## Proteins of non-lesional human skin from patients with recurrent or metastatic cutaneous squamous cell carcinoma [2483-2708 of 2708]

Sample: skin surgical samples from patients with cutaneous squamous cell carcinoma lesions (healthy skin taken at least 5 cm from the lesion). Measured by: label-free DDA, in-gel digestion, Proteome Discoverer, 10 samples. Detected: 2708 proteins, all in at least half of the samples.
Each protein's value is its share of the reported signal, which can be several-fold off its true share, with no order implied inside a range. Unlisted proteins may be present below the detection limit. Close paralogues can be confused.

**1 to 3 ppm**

| gene | protein |
| --- | --- |
| ABRAXAS2 | BRISC complex subunit Abraxas 2 |
| ACAP2 | Arf-GAP with coiled-coil, ANK repeat and PH domain-containing protein 2 |
| ACTN3 | Alpha-actinin-3 |
| ALOX15 | Polyunsaturated fatty acid lipoxygenase ALOX15 |
| ANXA9 | Annexin A9 |
| AP1G2 | AP-1 complex subunit gamma-like 2 |
| APOL2 | Apolipoprotein L2 |
| ARHGEF2 | Guanine nucleotide exchange factor H1 |
| ARSA | Arylsulfatase A |
| ASCC3 | Activating signal cointegrator 1 complex subunit 3 |
| ATP2A3 | Sarcoplasmic/endoplasmic reticulum calcium ATPase 3 |
| B4GALT1 | Beta-1,4-galactosyltransferase 1 |
| BABAM2 | BRISC and BRCA1-A complex member 2 |
| BAG2 | BAG family molecular chaperone regulator 2 |
| BTF3 | Transcription factor BTF3 |
| C8orf82 | UPF0598 protein C8orf82 |
| CA12 | Carbonic anhydrase |
| CAMP | Cathelicidin antimicrobial peptide |
| CDKN2AIP | CDKN2A-interacting protein |
| CLIC6 | Chloride intracellular channel protein 6 |
| CMPK2 | UMP-CMP kinase 2, mitochondrial |
| COG2 | Conserved oligomeric Golgi complex subunit 2 |
| COMMD3 | COMM domain-containing protein 3 |
| DGAT1 | Diacylglycerol O-acyltransferase 1 |
| DNAAF5 | Dynein assembly factor 5, axonemal |
| DNAJC11 | DnaJ homolog subfamily C member 11 |
| DYNLT1 | Dynein light chain Tctex-type 1 |
| EFL1 | Elongation factor-like GTPase 1 |
| EHHADH | Peroxisomal bifunctional enzyme |
| EIF2B2 | Translation initiation factor eIF2B subunit beta |
| ELP1 | Elongator complex protein 1 |
| ENAH | Protein enabled homolog |
| FBXO2 | F-box only protein 2 |
| FGFBP1 | Fibroblast growth factor-binding protein 1 |
| FHOD1 | FH1/FH2 domain-containing protein 1 |
| FTSJ3 | pre-rRNA 2'-O-ribose RNA methyltransferase FTSJ3 |
| GATM | Glycine amidinotransferase |
| GLT8D1 | Glycosyltransferase 8 domain-containing protein 1 |
| GMFB | Glia maturation factor beta |
| GMFG | Glia maturation factor gamma |
| GNAO1 | Guanine nucleotide-binding protein G(o) subunit alpha |
| GNL3 | Guanine nucleotide-binding protein-like 3 |
| GPX8 | Probable glutathione peroxidase 8 |
| GSTM4 | Glutathione S-transferase Mu 4 |
| HABP2 | Factor VII-activating protease |
| HECTD1 | E3 ubiquitin-protein ligase HECTD1 |
| HOOK3 | Protein Hook homolog 3 |
| IGHV1-69 | Immunoglobulin heavy variable 1-69 |
| IGHV5-10-1 | Immunoglobulin heavy variable 5-10-1 |
| IL36G | Interleukin-36 gamma |
| KLC3 | Kinesin light chain |
| KPNA2 | Importin subunit alpha-1 |
| KPNA6 | Importin subunit alpha-7 |
| LRPAP1 | Alpha-2-macroglobulin receptor-associated protein |
| MAMDC2 | MAM domain-containing protein 2 |
| MAP1A | Microtubule-associated protein 1A |
| MAP1S | Microtubule-associated protein 1S |
| MAVS | Mitochondrial antiviral-signaling protein |
| MECP2 | Methyl-CpG-binding protein 2 |
| MINPP1 | Multiple inositol polyphosphate phosphatase 1 |
| MMP9 | Matrix metalloproteinase-9 |
| MRPL37 | 39S ribosomal protein L37, mitochondrial |
| MRPL49 | Large ribosomal subunit protein mL49 |
| MTOR | Serine/threonine-protein kinase mTOR |
| MX2 | Interferon-induced GTP-binding protein Mx2 |
| MYO5A | Unconventional myosin-Va |
| NAPG | Gamma-soluble NSF attachment protein |
| NCALD | Neurocalcin-delta |
| NCDN | Neurochondrin |
| NPL | N-acetylneuraminate lyase |
| NRBP1 | Nuclear receptor-binding protein |
| NUP88 | Nuclear pore complex protein Nup88 |
| OGT | UDP-N-acetylglucosamine--peptide N-acetylglucosaminyltransferase 110 kDa subunit |
| OLFM4 | Olfactomedin-4 |
| OSBPL2 | Oxysterol-binding protein |
| PACSIN3 | Protein kinase C and casein kinase substrate in neurons protein 3 |
| PANK4 | 4'-phosphopantetheine phosphatase |
| PARP9 | Protein mono-ADP-ribosyltransferase PARP9 |
| PDS5B | Sister chromatid cohesion protein PDS5 homolog B |
| PI4KA | Phosphatidylinositol 4-kinase alpha |
| PNPT1 | Polyribonucleotide nucleotidyltransferase 1, mitochondrial |
| POLR1C | DNA-directed RNA polymerases I and III subunit RPAC1 |
| POLR2A | DNA-directed RNA polymerase II subunit RPB1 |
| PON3 | Serum paraoxonase/lactonase 3 |
| PPP2R1B | Serine/threonine-protein phosphatase 2A 65 kDa regulatory subunit A beta isoform |
| PSEN1 | Presenilin |
| PTGR2 | Prostaglandin reductase 2 |
| RAB23 | Ras-related protein Rab-23 |
| RAB32 | Ras-related protein Rab-32 |
| RAB4B | Ras-related protein Rab-4B |
| RAB6D | Ras-related protein Rab-6D |
| RABGAP1 | Rab GTPase-activating protein 1 |
| RIN1 | Ras and Rab interactor 1 |
| RRM1 | Ribonucleoside-diphosphate reductase large subunit |
| RRS1 | Ribosome biogenesis regulatory protein homolog |
| RTN1 | Reticulon-1 |
| RUSF1 | RUS family member 1 |
| SAFB | Scaffold attachment factor B1 |
| SAMD9 | Sterile alpha motif domain-containing protein 9 |
| SEC11C | Signal peptidase complex catalytic subunit SEC11C |
| SF1 | Splicing factor 1 |
| SF3B6 | Splicing factor 3B subunit 6 |
| SGTA | Small glutamine-rich tetratricopeptide repeat-containing protein alpha |
| SLC12A6 | Solute carrier family 12 member 6 |
| SLC27A3 | Solute carrier family 27 (Fatty acid transporter), member 3, isoform CRA_d |
| SLC35B2 | Adenosine 3'-phospho 5'-phosphosulfate transporter 1 |
| SMPD4 | Sphingomyelin phosphodiesterase 4 |
| SNRNP40 | U5 small nuclear ribonucleoprotein 40 kDa protein |
| SQLE | Squalene monooxygenase |
| STAT5A | Signal transducer and activator of transcription |
| SYK | Tyrosine-protein kinase SYK |
| TFAP2A | AP-2 transcription factor |
| TIPRL | TIP41-like protein |
| TJP2 | Tight junction protein ZO-2 |
| TMEM214 | Transmembrane protein 214 |
| TMEM245 | Transmembrane protein 245 |
| TMLHE | Trimethyllysine dioxygenase, mitochondrial |
| TP63 | Tumor protein 63 |
| TREX2 | Three prime repair exonuclease 2 |
| TRIM22 | E3 ubiquitin-protein ligase TRIM22 |
| TRIP12 | E3 ubiquitin-protein ligase TRIP12 |
| TUBB4A | Tubulin beta-4A chain |
| UBE3C | Ubiquitin-protein ligase E3C |
| UCHL1 | Ubiquitin carboxyl-terminal hydrolase isozyme L1 |
| VPS11 | Vacuolar protein sorting-associated protein 11 homolog |
| VPS50 | Syndetin |
| VWA8 | von Willebrand factor A domain-containing protein 8 |

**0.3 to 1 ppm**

| gene name | protein |
| --- | --- |
| ABCB8 | Mitochondrial potassium channel ATP-binding subunit |
| ACIN1 | Apoptotic chromatin condensation inducer in the nucleus |
| ACTBL2 | Beta-actin-like protein 2 |
| ALOX12B | Arachidonate 12-lipoxygenase, 12R-type |
| AMPD3 | AMP deaminase 3 |
| ARHGAP4 | Rho GTPase-activating protein 4 |
| ASNS | Asparagine synthetase [glutamine-hydrolyzing] |
| BOLA2 | BolA-like protein 2 |
| BPI | Bactericidal permeability-increasing protein |
| CAB39L | Calcium-binding protein 39-like |
| CAMK2G | Calcium/calmodulin-dependent protein kinase |
| CASP7 | Caspase-7 |
| CDC42BPB | Serine/threonine-protein kinase MRCK beta |
| CDK2 | Cyclin-dependent kinase 2 |
| CFHR2 | Complement factor H-related protein 2 |
| CFL2 | Cofilin-2 |
| CKMT2 | Creatine kinase S-type, mitochondrial |
| COMMD9 | COMM domain-containing protein 9 |
| CRYBG1 | Beta/gamma crystallin domain-containing protein 1 |
| DDRGK1 | DDRGK domain-containing protein 1 |
| DDX39A | ATP-dependent RNA helicase DDX39A |
| DDX46 | RNA helicase |
| DFFA | DNA fragmentation factor subunit alpha |
| DHX30 | RNA helicase |
| DMXL1 | DmX-like protein 1 |
| DNAJB6 | DnaJ homolog subfamily B member 6 |
| DNM1 | Dynamin-1 |
| DUOX1 | Dual oxidase 1 |
| EDC4 | Enhancer of mRNA-decapping protein 4 |
| ELMO1 | Engulfment and cell motility protein 1 |
| EMG1 | Ribosomal RNA small subunit methyltransferase NEP1 |
| ERC1 | ELKS/Rab6-interacting/CAST family member 1 |
| ERCC2 | General transcription and DNA repair factor IIH helicase subunit XPD |
| EXOC8 | Exocyst complex component 8 |
| FAM3C | Protein FAM3C |
| FBN1 | Fibrillin-1 |
| GALC | Galactocerebrosidase |
| GOLT1B | Vesicle transport protein GOT1B |
| GRWD1 | Glutamate-rich WD repeat-containing protein 1 |
| GSDMC | Gasdermin-C |
| GSDME | Gasdermin-E |
| HAT1 | Histone acetyltransferase type B catalytic subunit |
| HELZ2 | 3'-5' exoribonuclease HELZ2 |
| IFIT5 | Interferon-induced protein with tetratricopeptide repeats 5 |
| IGHV1-3 | Immunoglobulin heavy variable 1-3 |
| KDM1A | Lysine-specific histone demethylase 1A |
| LRRFIP1 | Leucine-rich repeat flightless-interacting protein 1 |
| LSG1 | Large subunit GTPase 1 homolog |
| MAB21L4 | Protein mab-21-like 4 |
| MAGED2 | Melanoma-associated antigen D2 |
| MRPL1 | Large ribosomal subunit protein uL1m |
| MTHFD1L | Formyltetrahydrofolate synthetase |
| MYCBP2 | RCR-type E3 ubiquitin transferase |
| MZB1 | Marginal zone B- and B1-cell-specific protein |
| NMD3 | 60S ribosomal export protein NMD3 |
| NUP62 | Nuclear pore glycoprotein p62 |
| PDK1 | [Pyruvate dehydrogenase (acetyl-transferring)] kinase isozyme 1, mitochondrial |
| PFKFB2 | 6-phosphofructo-2-kinase/fructose-2,6-bisphosphatase 2 |
| POLR2E | DNA-directed RNA polymerase II subunit E |
| PPP1R21 | Protein phosphatase 1 regulatory subunit 21 |
| PRG4 | Proteoglycan 4 |
| PRP4K | Serine/threonine-protein kinase PRP4 homolog |
| PTPRF | Receptor-type tyrosine-protein phosphatase F |
| RAB4A | Ras-related protein Rab-4A |
| REL | Proto-oncogene c-Rel |
| RPS4Y1 | Small ribosomal subunit protein eS4, Y isoform 1 |
| RTKN | Rhotekin |
| S100P | Protein S100-P |
| SARS2 | Seryl-tRNA synthetase |
| SCYL1 | N-terminal kinase-like protein |
| SLC16A3 | Monocarboxylate transporter 4 |
| SLPI | Antileukoproteinase |
| SMAD2 | Mothers against decapentaplegic homolog 2 |
| SMAD3 | Mothers against decapentaplegic homolog 3 |
| STX8 | Syntaxin-8 |
| SYMPK | Symplekin |
| TBL1XR1 | F-box-like/WD repeat-containing protein TBL1XR1 |
| TEX10 | Testis-expressed protein 10 |
| TMEM126A | Transmembrane protein 126A |
| TMEM40 | Transmembrane protein 40 |
| TRMT61A | tRNA (adenine(58)-N(1))-methyltransferase catalytic subunit TRMT61A |
| UAP1L1 | UDP-N-acetylhexosamine pyrophosphorylase-like protein 1 |
| UBR1 | E3 ubiquitin-protein ligase UBR1 |
| UPP1 | Uridine phosphorylase 1 |
| VAV2 | Guanine nucleotide exchange factor VAV2 |
| WDR11 | WD repeat-containing protein 11 |
| ZC3HAV1 | Zinc finger CCCH-type antiviral protein 1 |

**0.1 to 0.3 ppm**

| gene | name |
| --- | --- |
| ALDH1A2 | Retinal dehydrogenase 2 |
| ELMO2 | Engulfment and cell motility protein 2 |
| EXOC5 | Exocyst complex component 5 |
| GUCY1B1 | Guanylate cyclase |
| LRRC8A | Volume-regulated anion channel subunit LRRC8A |
| MMP1 | Interstitial collagenase |
| MMP8 | Neutrophil collagenase |
| MRPL44 | Large ribosomal subunit protein mL44 |
| MSH6 | DNA mismatch repair protein Msh6 |
| PARP14 | Protein mono-ADP-ribosyltransferase PARP14 |
| PWP2 | Periodic tryptophan protein 2 homolog |
| UAP1 | UDP-N-acetylhexosamine pyrophosphorylase |